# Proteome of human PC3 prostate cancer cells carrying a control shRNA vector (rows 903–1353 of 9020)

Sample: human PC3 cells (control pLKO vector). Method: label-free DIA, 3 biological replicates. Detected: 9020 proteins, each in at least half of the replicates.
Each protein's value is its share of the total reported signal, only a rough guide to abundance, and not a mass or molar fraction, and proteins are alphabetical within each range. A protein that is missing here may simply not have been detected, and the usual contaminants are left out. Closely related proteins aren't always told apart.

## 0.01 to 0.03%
ABCE1 (ATP-binding cassette sub-family E member 1); ABCF2 (ATP-binding cassette sub-family F member 2); ABCF3 (ATP-binding cassette sub-family F member 3); ABHD14B (Putative protein-lysine deacylase ABHD14B); ACAA1 (3-ketoacyl-CoA thiolase, peroxisomal); ACBD3 (Golgi resident protein GCP60); ACO1 (Cytoplasmic aconitate hydratase); ACOT13 (Acyl-coenzyme A thioesterase 13); ACTR1A (Alpha-centractin); ADAR (Double-stranded RNA-specific adenosine deaminase); ADSS2 (Adenylosuccinate synthetase isozyme 2); AFG3L2 (Mitochondrial inner membrane m-AAA protease component AFG3L2); AGK (Acylglycerol kinase, mitochondrial); AGPS (Alkyldihydroxyacetonephosphate synthase, peroxisomal); AK4 (Adenylate kinase 4, mitochondrial); AKR1A1 (Aldo-keto reductase family 1 member A1); AKT1S1 (Proline-rich AKT1 substrate 1); ALDH3A1 (Aldehyde dehydrogenase, dimeric NADP-preferring); ALDH3A2 (Aldehyde dehydrogenase family 3 member A2); ANP32B (Acidic leucine-rich nuclear phosphoprotein 32 family member B); ANXA10 (Annexin A10); ANXA4 (Annexin A4); AP1B1 (AP-1 complex subunit beta-1); AP2A2 (AP-2 complex subunit alpha-2); APP (Amyloid-beta precursor protein); ARHGAP29 (Rho GTPase-activating protein 29); ARPC1B (Actin-related protein 2/3 complex subunit 1B); ASPH (Aspartyl/asparaginyl beta-hydroxylase); ATG3 (Ubiquitin-like-conjugating enzyme ATG3).
ATOX1 (Copper transport protein ATOX1); ATP6V1A (V-type proton ATPase catalytic subunit A); ATP6V1B2 (V-type proton ATPase subunit B, brain isoform); ATP6V1C1 (V-type proton ATPase subunit C 1); ATP6V1G1 (V-type proton ATPase subunit G 1); BAG6 (Large proline-rich protein BAG6); BCL2L1 (Bcl-2-like protein 1); BLMH (Bleomycin hydrolase); BPNT1 (3'(2'),5'-bisphosphate nucleotidase 1); BUB3 (Mitotic checkpoint protein BUB3); BYSL (Bystin); CAB39 (Calcium-binding protein 39); CAPRIN1 (Caprin-1); CARM1 (Histone-arginine methyltransferase CARM1); CARS1 (Cysteine--tRNA ligase, cytoplasmic); CAST (Calpastatin); CAT (Catalase); CBX1 (Chromobox protein homolog 1); CCAR2 (Cell cycle and apoptosis regulator protein 2); CCDC47 (PAT complex subunit CCDC47); CD2AP (CD2-associated protein); CD55 (Complement decay-accelerating factor); CD59 (CD59 glycoprotein); CDC5L (Cell division cycle 5-like protein); CDCP1 (CUB domain-containing protein 1); CDK5 (Cyclin-dependent kinase 5); CEPT1 (Choline/ethanolaminephosphotransferase 1); CHID1 (Chitinase domain-containing protein 1); CHMP2A (Charged multivesicular body protein 2a).
CLINT1 (Clathrin interactor 1); CLNS1A (Methylosome subunit pICln); CLPTM1 (Putative lipid scramblase CLPTM1); CLTA (Clathrin light chain A); CNN2 (Calponin-2); COMT (Catechol O-methyltransferase); COPE (Coatomer subunit epsilon); COPS4 (COP9 signalosome complex subunit 4); COPS5 (COP9 signalosome complex subunit 5); CORO1C (Coronin-1C); COX5A (Cytochrome c oxidase subunit 5A, mitochondrial); COX5B (Cytochrome c oxidase subunit 5B, mitochondrial); COX6B1 (Cytochrome c oxidase subunit 6B1); COX7A2 (Cytochrome c oxidase subunit 7A2, mitochondrial); CPOX (Oxygen-dependent coproporphyrinogen-III oxidase, mitochondrial); CPSF6 (Cleavage and polyadenylation specificity factor subunit 6); CPT1A (Carnitine O-palmitoyltransferase 1, liver isoform); CRKL (Crk-like protein); CSNK1A1 (Casein kinase I isoform alpha); CSNK2A1 (Casein kinase II subunit alpha); CSRP1 (Cysteine and glycine-rich protein 1); CSTF2 (Cleavage stimulation factor subunit 2); CTBP2 (C-terminal-binding protein 2); CTH (Cystathionine gamma-lyase); CTNNB1 (Catenin beta-1); CTPS2 (CTP synthase 2); CTSD (Cathepsin D); CTSZ (Cathepsin Z); CTTN (Src substrate cortactin).
CUL2 (Cullin-2); CUL4B (Cullin-4B); CYB5B (Cytochrome b5 type B); CYB5R3 (NADH-cytochrome b5 reductase 3); CYC1 (Cytochrome c1, heme protein, mitochondrial); CYFIP1 (Cytoplasmic FMR1-interacting protein 1); DAD1 (Dolichyl-diphosphooligosaccharide--protein glycosyltransferase subunit DAD1); DBNL (Drebrin-like protein); DCAF8 (DDB1- and CUL4-associated factor 8); DCTPP1 (dCTP pyrophosphatase 1); DDAH1 (N(G),N(G)-dimethylarginine dimethylaminohydrolase 1); DDAH2 (Putative hydrolase DDAH2); DDX19B (ATP-dependent RNA helicase DDX19B); DDX46 (Probable ATP-dependent RNA helicase DDX46); DDX49 (Probable ATP-dependent RNA helicase DDX49); DHRS7 (Dehydrogenase/reductase SDR family member 7); DHX15 (ATP-dependent RNA helicase DHX15); DNAJA1 (DnaJ homolog subfamily A member 1); DNAJB1 (DnaJ homolog subfamily B member 1); DNAJC8 (DnaJ homolog subfamily C member 8); DNAJC9 (DnaJ homolog subfamily C member 9); DNPH1 (5-hydroxymethyl-dUMP N-hydrolase); DPP3 (Dipeptidyl peptidase 3); DPYSL2 (Dihydropyrimidinase-related protein 2); DRG1 (Developmentally-regulated GTP-binding protein 1); DTYMK (Thymidylate kinase); DYNC1I2 (Cytoplasmic dynein 1 intermediate chain 2); DYNC1LI1 (Cytoplasmic dynein 1 light intermediate chain 1); DYNC1LI2 (Cytoplasmic dynein 1 light intermediate chain 2).
ECH1 (Delta(3,5)-Delta(2,4)-dienoyl-CoA isomerase, mitochondrial); EEF1E1 (Eukaryotic translation elongation factor 1 epsilon-1); EFTUD2 (116 kDa U5 small nuclear ribonucleoprotein component); EHD4 (EH domain-containing protein 4); EIF1B (Eukaryotic translation initiation factor 1b); EIF2A (Eukaryotic translation initiation factor 2A); EIF2AK2 (Interferon-induced, double-stranded RNA-activated protein kinase); EIF2B5 (Translation initiation factor eIF2B subunit epsilon); EIF3K (Eukaryotic translation initiation factor 3 subunit K); EIF3L (Eukaryotic translation initiation factor 3 subunit L); EIF3M (Eukaryotic translation initiation factor 3 subunit M); EIF4A2 (Eukaryotic initiation factor 4A-II); EIF4E (Eukaryotic translation initiation factor 4E); EIF5A (Eukaryotic translation initiation factor 5A-1); EIF5B (Eukaryotic translation initiation factor 5B); ELOB (Elongin-B); ENSA (Alpha-endosulfine); EPB41L2 (Band 4.1-like protein 2); EPS8L2 (Epidermal growth factor receptor kinase substrate 8-like protein 2); ERMP1 (Endoplasmic reticulum metallopeptidase 1); EWSR1 (RNA-binding protein EWS); F11R (Junctional adhesion molecule A); FDXR (NADPH:adrenodoxin oxidoreductase, mitochondrial); FIP1L1 (Pre-mRNA 3'-end-processing factor FIP1); FKBP9 (Peptidyl-prolyl cis-trans isomerase FKBP9); FLOT1 (Flotillin-1); FTSJ3 (pre-rRNA 2'-O-ribose RNA methyltransferase FTSJ3); FUBP1 (Far upstream element-binding protein 1); FXR1 (RNA-binding protein FXR1).
G3BP2 (Ras GTPase-activating protein-binding protein 2); GABARAPL2 (Gamma-aminobutyric acid receptor-associated protein-like 2); GALNT2 (Polypeptide N-acetylgalactosaminyltransferase 2); GAMT (Guanidinoacetate N-methyltransferase); GAR1 (H/ACA ribonucleoprotein complex subunit 1); GATD3 (Glutamine amidotransferase-like class 1 domain-containing protein 3, mitochondrial); GFPT1 (Glutamine--fructose-6-phosphate aminotransferase [isomerizing] 1); GGCT (Gamma-glutamylcyclotransferase); GLS (Glutaminase kidney isoform, mitochondrial); GMFB (Glia maturation factor beta); GNAS (Guanine nucleotide-binding protein G(s) subunit alpha isoforms XLas); GNPDA2 (Glucosamine-6-phosphate deaminase 2); GOT2 (Aspartate aminotransferase, mitochondrial); GPD2 (Glycerol-3-phosphate dehydrogenase, mitochondrial); GPHN (Gephyrin); GPS1 (COP9 signalosome complex subunit 1); GRB2 (Growth factor receptor-bound protein 2); GRSF1 (G-rich sequence factor 1); GSTK1 (Glutathione S-transferase kappa 1); GSTM2 (Glutathione S-transferase Mu 2); GUK1 (Guanylate kinase); H1-0 (Histone H1.0); H2AZ1/H2AZ2 (Histone H2A.Z); HAGH (Hydroxyacylglutathione hydrolase, mitochondrial); HDAC2 (Histone deacetylase 2); HDLBP (Vigilin); HEXB (Beta-hexosaminidase subunit beta); HGH1 (Protein HGH1 homolog); HIBADH (3-hydroxyisobutyrate dehydrogenase, mitochondrial).
HIBCH (3-hydroxyisobutyryl-CoA hydrolase, mitochondrial); HINT1 (Adenosine 5'-monophosphoramidase HINT1); HMGN1 (Non-histone chromosomal protein HMG-14); HNRNPA0 (Heterogeneous nuclear ribonucleoprotein A0); HSPA14 (Heat shock 70 kDa protein 14); HUWE1 (E3 ubiquitin-protein ligase HUWE1); IDE (Insulin-degrading enzyme); IDH3A (Isocitrate dehydrogenase [NAD] subunit alpha, mitochondrial); IGF2R (Cation-independent mannose-6-phosphate receptor); ILK (Scaffold protein ILK); IMPA1 (Inositol monophosphatase 1); INF2 (Inverted formin-2); ISOC2 (Isochorismatase domain-containing protein 2); ITGB4 (Integrin beta-4); ITPA (Inosine triphosphate pyrophosphatase); JPT2 (Jupiter microtubule associated homolog 2); KIF5B (Kinesin-1 heavy chain); KLC1 (Kinesin light chain 1); KYAT3 (Kynurenine--oxoglutarate transaminase 3); L3HYPDH (Trans-3-hydroxy-L-proline dehydratase); LAMTOR3 (Ragulator complex protein LAMTOR3); LETM1 (Mitochondrial proton/calcium exchanger protein); LMAN1 (Protein ERGIC-53); LMAN2 (Vesicular integral-membrane protein VIP36); LMO7 (LIM domain only protein 7); LRRC20 (Leucine-rich repeat-containing protein 20); LSM3 (U6 snRNA-associated Sm-like protein LSm3); LSM6 (U6 snRNA-associated Sm-like protein LSm6); LUC7L2 (Putative RNA-binding protein Luc7-like 2).
LYPLA1 (Acyl-protein thioesterase 1); MAGOH/MAGOHB (Protein mago nashi homolog); MAP1B (Microtubule-associated protein 1B); MAP2K2 (Dual specificity mitogen-activated protein kinase kinase 2); MAT2A (S-adenosylmethionine synthase isoform type-2); MCFD2 (Multiple coagulation factor deficiency protein 2); MCM2 (DNA replication licensing factor MCM2); MCM3 (DNA replication licensing factor MCM3); MCM7 (DNA replication licensing factor MCM7); ME1 (NADP-dependent malic enzyme); MIA3 (Transport and Golgi organization protein 1 homolog); MIX23 (Protein MIX23); MLEC (Malectin); MOGS (Mannosyl-oligosaccharide glucosidase); MPI (Mannose-6-phosphate isomerase); MRPL41 (Large ribosomal subunit protein mL41); MRPS9 (Small ribosomal subunit protein uS9m); MRTO4 (mRNA turnover protein 4 homolog); MSH2 (DNA mismatch repair protein Msh2); MTARC1 (Mitochondrial amidoxime-reducing component 1); MTPN (Myotrophin); MTX2 (Metaxin-2); MYG1 (MYG1 exonuclease); MYO1B (Unconventional myosin-Ib); MYO1C (Unconventional myosin-Ic); NAA15 (N-alpha-acetyltransferase 15, NatA auxiliary subunit); NAE1 (NEDD8-activating enzyme E1 regulatory subunit); NANS (N-acetylneuraminate-9-phosphate synthase); NAPA (Alpha-soluble NSF attachment protein).
NCEH1 (Neutral cholesterol ester hydrolase 1); NDRG3 (Protein NDRG3); NDUFA2 (NADH dehydrogenase [ubiquinone] 1 alpha subcomplex subunit 2); NDUFB10 (NADH dehydrogenase [ubiquinone] 1 beta subcomplex subunit 10); NDUFV1 (NADH dehydrogenase [ubiquinone] flavoprotein 1, mitochondrial); NEDD8 (Ubiquitin-like protein NEDD8); NES (Nestin); NMD3 (60S ribosomal export protein NMD3); NMT1 (Glycylpeptide N-tetradecanoyltransferase 1); NOC2L (Nucleolar complex protein 2 homolog); NOP56 (Nucleolar protein 56); NQO1 (NAD(P)H dehydrogenase [quinone] 1); NRDC (Nardilysin); NT5E (5'-nucleotidase); NUCB2 (Nucleobindin-2); NUDCD1 (NudC domain-containing protein 1); NUDCD2 (NudC domain-containing protein 2); NUDCD3 (NudC domain-containing protein 3); NUP155 (Nuclear pore complex protein Nup155); NUP205 (Nuclear pore complex protein Nup205); NUP54 (Nucleoporin p54); NUP62 (Nuclear pore glycoprotein p62); NUP93 (Nuclear pore complex protein Nup93); OGA (Protein O-GlcNAcase); OSBPL10 (Oxysterol-binding protein-related protein 10); PABPC4 (Polyadenylate-binding protein 4); PAFAH1B2 (Platelet-activating factor acetylhydrolase IB subunit alpha2); PAIP1 (Polyadenylate-binding protein-interacting protein 1); PCNP (PEST proteolytic signal-containing nuclear protein).
PCYOX1 (Prenylcysteine oxidase 1); PDCD10 (Programmed cell death protein 10); PDCD5 (Programmed cell death protein 5); PDLIM7 (PDZ and LIM domain protein 7); PDP1 ([Pyruvate dehydrogenase [acetyl-transferring]]-phosphatase 1, mitochondrial); PFAS (Phosphoribosylformylglycinamidine synthase); PFDN4 (Prefoldin subunit 4); PGM2L1 (Glucose 1,6-bisphosphate synthase); PGM3 (Phosphoacetylglucosamine mutase); PGM5 (Phosphoglucomutase-like protein 5); PITRM1 (Presequence protease, mitochondrial); PLAA (Phospholipase A-2-activating protein); PLCG1 (1-phosphatidylinositol 4,5-bisphosphate phosphodiesterase gamma-1); PLD3 (5'-3' exonuclease PLD3); PLOD1 (Procollagen-lysine,2-oxoglutarate 5-dioxygenase 1); PLOD2 (Procollagen-lysine,2-oxoglutarate 5-dioxygenase 2); PLP2 (Proteolipid protein 2); PNN (Pinin); PNPT1 (Polyribonucleotide nucleotidyltransferase 1, mitochondrial); POFUT1 (GDP-fucose protein O-fucosyltransferase 1); PPID (Peptidyl-prolyl cis-trans isomerase D); PPIL1 (Peptidyl-prolyl cis-trans isomerase-like 1); PPM1G (Protein phosphatase 1G); PPME1 (Protein phosphatase methylesterase 1); PPP1CC (Serine/threonine-protein phosphatase PP1-gamma catalytic subunit); PPP1R14B (Protein phosphatase 1 regulatory subunit 14B); PPP2R5D (Serine/threonine-protein phosphatase 2A 56 kDa regulatory subunit delta isoform); PPP3CA (Protein phosphatase 3 catalytic subunit alpha); PPP6C (Serine/threonine-protein phosphatase 6 catalytic subunit).
PREB (Guanine nucleotide-exchange factor SEC12); PRKACA (cAMP-dependent protein kinase catalytic subunit alpha); PRKACB (cAMP-dependent protein kinase catalytic subunit beta); PRKAR2A (cAMP-dependent protein kinase type II-alpha regulatory subunit); PRMT5 (Protein arginine N-methyltransferase 5); PRPF31 (U4/U6 small nuclear ribonucleoprotein Prp31); PRPF40A (Pre-mRNA-processing factor 40 homolog A); PRPF6 (Pre-mRNA-processing factor 6); PRPF8 (Pre-mRNA-processing-splicing factor 8); PRPS2 (Ribose-phosphate pyrophosphokinase 2); PRPSAP1 (Phosphoribosyl pyrophosphate synthase-associated protein 1); PSAT1 (Phosphoserine aminotransferase); PSMB7 (Proteasome subunit beta type-7); PSMD5 (26S proteasome non-ATPase regulatory subunit 5); PSMD6 (26S proteasome non-ATPase regulatory subunit 6); PSMD7 (26S proteasome non-ATPase regulatory subunit 7); PSMG1 (Proteasome assembly chaperone 1); PSPH (Phosphoserine phosphatase); PTDSS1 (Phosphatidylserine synthase 1); PTK2 (Focal adhesion kinase 1); PWP2 (Periodic tryptophan protein 2 homolog); RAB18 (Ras-related protein Rab-18); RAB21 (Ras-related protein Rab-21); RAB3D (Ras-related protein Rab-3D); RAB5A (Ras-related protein Rab-5A); RALY (RNA-binding protein Raly); RANGAP1 (Ran GTPase-activating protein 1); RBBP9 (Serine hydrolase RBBP9); RBM14 (RNA-binding protein 14).
RBM15 (RNA-binding protein 15); RBM17 (Splicing factor 45); RBM39 (RNA-binding protein 39); RBM8A (RNA-binding protein 8A); RBX1 (E3 ubiquitin-protein ligase RBX1); RCC2 (Protein RCC2); RCN1 (Reticulocalbin-1); RCN2 (Reticulocalbin-2); RDH10 (Retinol dehydrogenase 10); RECQL (ATP-dependent DNA helicase Q1); RER1 (Protein RER1); RETSAT (All-trans-retinol 13,14-reductase); RFC5 (Replication factor C subunit 5); RIC8A (Chaperone Ric-8A); RIDA (2-iminobutanoate/2-iminopropanoate deaminase); RMDN3 (Regulator of microtubule dynamics protein 3); RNPEP (Aminopeptidase B); RPF2 (Ribosome production factor 2 homolog); RPL29 (Large ribosomal subunit protein eL29); RPL35A (Large ribosomal subunit protein eL33); RPS17 (Small ribosomal subunit protein eS17); RRAGC (Ras-related GTP-binding protein C); RRBP1 (Ribosome-binding protein 1); RRP12 (RRP12-like protein); RRS1 (Ribosome biogenesis regulatory protein homolog); RSL1D1 (Ribosomal L1 domain-containing protein 1); RTRAF (RNA transcription, translation and transport factor protein); SAMM50 (Sorting and assembly machinery component 50 homolog); SAP18 (Histone deacetylase complex subunit SAP18).
SBDS (Ribosome maturation protein SBDS); SCAMP3 (Secretory carrier-associated membrane protein 3); SCRN1 (Secernin-1); SDF2L1 (Stromal cell-derived factor 2-like protein 1); SDHB (Succinate dehydrogenase [ubiquinone] iron-sulfur subunit, mitochondrial); SEC31A (Protein transport protein Sec31A); SEC61A1 (Protein transport protein Sec61 subunit alpha isoform 1); SEC61B (Protein transport protein Sec61 subunit beta); SELENBP1 (Methanethiol oxidase); SEPTIN7 (Septin-7); SERBP1 (SERPINE1 mRNA-binding protein 1); SERPINH1 (Serpin H1); SF1 (Splicing factor 1); SF3A1 (Splicing factor 3A subunit 1); SGPL1 (Sphingosine-1-phosphate lyase 1); SGTA (Small glutamine-rich tetratricopeptide repeat-containing protein alpha); SHMT2 (Serine hydroxymethyltransferase, mitochondrial); SLC12A2 (Solute carrier family 12 member 2); SMAD3 (Mothers against decapentaplegic homolog 3); SNRNP200 (U5 small nuclear ribonucleoprotein 200 kDa helicase); SNRPB (Small nuclear ribonucleoprotein-associated proteins B and B'); SNRPB2 (U2 small nuclear ribonucleoprotein B''); SNRPD1 (Small nuclear ribonucleoprotein Sm D1); SNTB2 (Beta-2-syntrophin); SNX1 (Sorting nexin-1); SNX3 (Sorting nexin-3); SNX9 (Sorting nexin-9); SPCS2 (Signal peptidase complex subunit 2); SQSTM1 (Sequestosome-1).
SRC (Proto-oncogene tyrosine-protein kinase Src); SRP19 (Signal recognition particle 19 kDa protein); SRP54 (Signal recognition particle subunit SRP54); SRP72 (Signal recognition particle subunit SRP72); SRPRB (Signal recognition particle receptor subunit beta); SRRM2 (Serine/arginine repetitive matrix protein 2); SRRT (Serrate RNA effector molecule homolog); SRSF11 (Serine/arginine-rich splicing factor 11); SRSF3 (Serine/arginine-rich splicing factor 3); SRSF9 (Serine/arginine-rich splicing factor 9); SSBP1 (Single-stranded DNA-binding protein, mitochondrial); SSR1 (Translocon-associated protein subunit alpha); SSR3 (Translocon-associated protein subunit gamma); STMN2 (Stathmin-2); STRAP (Serine-threonine kinase receptor-associated protein); STT3A (Dolichyl-diphosphooligosaccharide--protein glycosyltransferase subunit STT3A); STT3B (Dolichyl-diphosphooligosaccharide--protein glycosyltransferase subunit STT3B); STXBP2 (Syntaxin-binding protein 2); SUCLG1 (Succinate--CoA ligase [ADP/GDP-forming] subunit alpha, mitochondrial); SUMO1 (Small ubiquitin-related modifier 1); SYAP1 (Synapse-associated protein 1); SYPL1 (Synaptophysin-like protein 1); TBCB (Tubulin-folding cofactor B); THRAP3 (Thyroid hormone receptor-associated protein 3); TIA1 (Cytotoxic granule associated RNA binding protein TIA1); TIAL1 (Nucleolysin TIAR); TIMM50 (Mitochondrial import inner membrane translocase subunit TIM50); TIMM8A (Mitochondrial import inner membrane translocase subunit Tim8 A); TIPRL (TIP41-like protein).
TM9SF2 (Transmembrane 9 superfamily member 2); TMEM33 (Transmembrane protein 33); TMOD3 (Tropomodulin-3); TNPO2 (Transportin-2); TNPO3 (Transportin-3); TOMM34 (Mitochondrial import receptor subunit TOM34); TOMM40 (Mitochondrial import receptor subunit TOM40 homolog); TOMM70 (Mitochondrial import receptor subunit TOM70); TPM4 (Tropomyosin alpha-4 chain); TPMT (Thiopurine S-methyltransferase); TRA2B (Transformer-2 protein homolog beta); TRAP1 (Heat shock protein 75 kDa, mitochondrial); TRIR (Telomerase RNA component interacting RNase); TSN (Translin); TTC1 (Tetratricopeptide repeat protein 1); TTLL12 (Tubulin--tyrosine ligase-like protein 12); TUBB2A (Tubulin beta-2A chain); TYMS (Thymidylate synthase); UAP1 (UDP-N-acetylhexosamine pyrophosphorylase); UBA2 (SUMO-activating enzyme subunit 2); UBE2E2 (Ubiquitin-conjugating enzyme E2 E2); UBE2O ((E3-independent) E2 ubiquitin-conjugating enzyme); UBE2Z (Ubiquitin-conjugating enzyme E2 Z); UBR4 (E3 ubiquitin-protein ligase UBR4); UFD1 (Ubiquitin recognition factor in ER-associated degradation protein 1); UGGT1 (UDP-glucose:glycoprotein glucosyltransferase 1); UPF1 (Regulator of nonsense transcripts 1); UQCR11 (Cytochrome b-c1 complex subunit 10); UQCRB (Cytochrome b-c1 complex subunit 7).
UQCRC1 (Cytochrome b-c1 complex subunit 1, mitochondrial); UQCRC2 (Cytochrome b-c1 complex subunit 2, mitochondrial); UQCRH (Cytochrome b-c1 complex subunit 6, mitochondrial); UROD (Uroporphyrinogen decarboxylase); USO1 (General vesicular transport factor p115); USP39 (Ubiquitin carboxyl-terminal hydrolase 39); USP5 (Ubiquitin carboxyl-terminal hydrolase 5); USP9X (Ubiquitin carboxyl-terminal hydrolase 9X); VASP (Vasodilator-stimulated phosphoprotein); VPS29 (Vacuolar protein sorting-associated protein 29); WARS1 (Tryptophan--tRNA ligase, cytoplasmic); WDR36 (WD repeat-containing protein 36); XPNPEP1 (Xaa-Pro aminopeptidase 1); YAP1 (Transcriptional coactivator YAP1); YARS1 (Tyrosine--tRNA ligase, cytoplasmic); YBX1 (Y-box-binding protein 1).